## Bos taurus ALDH6A1 (Methylmalonate-semialdehyde/malonate-semialdehyde dehydrogenase [acylating], mitochondrial)

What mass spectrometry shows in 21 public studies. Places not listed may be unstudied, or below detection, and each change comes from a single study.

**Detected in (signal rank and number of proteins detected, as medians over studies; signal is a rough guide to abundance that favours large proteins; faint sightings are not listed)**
kidney — #19 of 5200 (1 study)
liver — #47 of 720 (1 study)
submandibular gland — #270 of 3100 (1 study)
arcuate nucleus — #340 of 4300 (1 study)
granulosa cells — #470 of 4100 (1 study)
testis — #530 of 4400 (1 study)
4-6 cell embryo — #380 of 1600 (1 study)
blastocyst — #510 of 2200 (2 studies, 440 to 570)
rumen epithelium — #630 of 3000 (1 study)
endometrial epithelial cells — #520 of 1700 (1 study)
embryo — #620 of 1700 (1 study)
anterior pituitary — #990 of 3800 (1 study)
skeletal muscle — #510 of 940 (1 study)
8-12 cell embryo — #720 of 1600 (1 study)
cerebral cortex — #690 of 1200 (1 study)
sperm — #1000 of 2500 (1 study)
cumulus cells — #1200 of 2100 (1 study)
MDBK cells — #1700 of 3100 (1 study)
MDBK cells (Bos taurus with Caprine alphaherpesvirus 1) — #1800 of 3100 (1 study)
myoblasts — #3000 of 4800 (1 study)

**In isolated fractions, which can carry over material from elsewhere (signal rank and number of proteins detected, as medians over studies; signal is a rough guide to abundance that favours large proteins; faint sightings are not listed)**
heart, mitochondria — #140 of 3500 (1 study)
liver, membranes — #140 of 1000 (1 study)
oviduct, decellularized extracellular matrix — #680 of 2500 (1 study)

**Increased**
conventional differentiation medium vs undifferentiated myoblasts in myoblast medium [primary bovine myoblast lines derived from skeletal muscle and expanded in culture]: 3.7× (n=2)